Proteome of human KOLF2.1J iPSC-derived cells on day 3 of neuronal differentiation [1-279 of 8093]

KOLF2.1J is a widely shared human induced pluripotent stem cell line used as a reference for neurodegeneration research. Here the cells were induced to differentiate into neurons and harvested on day 3, when they are still early in the transition away from pluripotency. Whole-cell lysates were digested and measured by single-shot data-independent acquisition with FAIMS ion mobility filtering at a single compensation voltage.

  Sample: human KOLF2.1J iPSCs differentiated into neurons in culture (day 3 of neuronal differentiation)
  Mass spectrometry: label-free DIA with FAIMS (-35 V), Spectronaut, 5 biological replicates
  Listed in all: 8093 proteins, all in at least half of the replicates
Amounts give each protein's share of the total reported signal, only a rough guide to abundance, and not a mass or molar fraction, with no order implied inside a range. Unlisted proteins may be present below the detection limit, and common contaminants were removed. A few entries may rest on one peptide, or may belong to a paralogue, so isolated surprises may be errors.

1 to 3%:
GAPDH; TUBB2B.

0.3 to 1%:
ACTB; DDX5; EEF2; ENO1; HMGA1; HMGN2/HMGN3; HNRNPA2B1; HNRNPC; HNRNPH1; HNRNPU; HSPA8; MATR3; MDH2; PDIA3.
PKM; PPIA; RAN; RPL31; RPS10; RPS14; RPS27A; STMN1; VCP.

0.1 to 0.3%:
ACLY; ACTN1; ADH5; ALDOA; ANP32A; ANXA5; APEX1; ATIC; ATP5F1A; ATP5F1B; CALR; CAND1; CAP1; CAPZB; CCT2; CCT3; CCT4; CCT5; CCT8; CKB; CLTC; CS; DBN1; DDX1.
DDX39B; DHX15; DHX9; DPYSL2; DYNC1H1; EEF1G; EIF3A; EIF4A1; FASN; FLNA; FSCN1; GANAB; GDI2; GSTP1; H1-2; H1-4; H1-5; H2AZ1/H2AZ2; H2BC12/H2BC11/H2BC17/…; H2BC20P/H2BC19P; H4C1; HMGB1; HMGB2; HMGB3.
HNRNPA3; HNRNPD; HNRNPK; HNRNPM; HNRNPR; HSD17B10; HSP90AA1; HSP90B1; HSPA1A/HSPA1B; HSPA4; HSPA5; HSPA9; HSPD1; HYOU1; IGF2BP1; IGF2BP3; ILF2; ILF3; IPO7; ISLR2; KIF20B; KPNB1; LAMB1; LDHA.
LDHB; LMNB1; MACROH2A1; MAP1B; MARCKS; MCM7; MDH1; MDK; MTHFD1; MYH9; NAP1L1; NASP; NCL; NLN; NME1-NME2; NONO; P4HB; PABPC1; PAICS; PARP1; PCBP1; PCBP2; PDIA4; PDIA6.
PEBP1; PGAM1; PGD; PGK1; PHB2; PHGDH; PLD3; PRDX1; PRDX2; PRKDC; PSMB1; PTBP1; RAB19; RACK1; RBM14; RBMX/RBMXL1; RDX; RPL11; RPL12; RPL13A; RPL26/RPL26L1; RPL29; RPL30; RPL4.
RPL5; RPL6; RPL7; RPL7A; RPLP1; RPN1; RPS13; RPS19; RPS28; RPS3; RPS3A; RPS4X; RPS6; RPS7; RPS8; RPSA; SEPTIN2; SERPINH1; SHMT2; SLC25A3; SNRNP70; SRP14; SRSF1; SSRP1.
SUMO3/SUMO2/SUMO4; SYNCRIP; TCP1; TKT; TMPO; TPI1; TRA2B; TRIM28; TUBA1A; TUBA4A; TUBB1; TUBB3; TUBB4A; TUFM; UBA1; VARS1; VIM; XRCC5; XRCC6; YBX1.

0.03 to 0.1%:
AARS1; ACO2; ACTN4; ACTR1A; AKR1B1; ALYREF; ANXA2; API5; ARHGDIA; ATP5MF-PTCD1; ATP5MG; BUB3; CANX; CAPZA1; CCT6A; CFL1; CIRBP; CKMT1A.
CNBP; CRMP1; CTPS1; CTSD; DDX17; DDX3X; EFTUD2; EIF3B; ELAVL1; EWSR1; FDFT1; FLNC; FUS; G3BP1; GNAI2; GOT2; GTF2I; H1-10.
HNRNPA1; HNRNPH3; HSPH1; IDH1; KCTD12; KPNA2; LLGL2; LRPPRC; MYH10; NACA; NES; NUP93; PA2G4; PREP; PRMT1; PRPF19; PSAT1; PSIP1.
PSMA7; PSMC2; PSMC6; PSPC1; PTGES3; RAB7A; RARS1; RPL14; RPL18A; RPL22; RPL23; RPLP0; RPS2; RPS24; RPS5; RUVBL1; SEPTIN9; SET.
SF3B3; SLC25A13; SNRPD1; SRSF11; SRSF2; SSB; STIP1; SUPT16H; TARS1; TOP2B; TPM3; TUBB6; U2AF2; USP5; VAPA; VDAC1; YWHAE; YWHAZ.

The most abundant proteins are the expected cellular workhorses: tubulins and actin, glycolytic enzymes such as GAPDH, ENO1 and PKM, translation factors, ribosomal proteins and hnRNP RNA-binding proteins. Proteins typical of proliferating, not yet mature cells, such as HMGA1, stathmin and IGF2BP1, rank high, alongside the neuron-enriched beta-tubulin TUBB2B.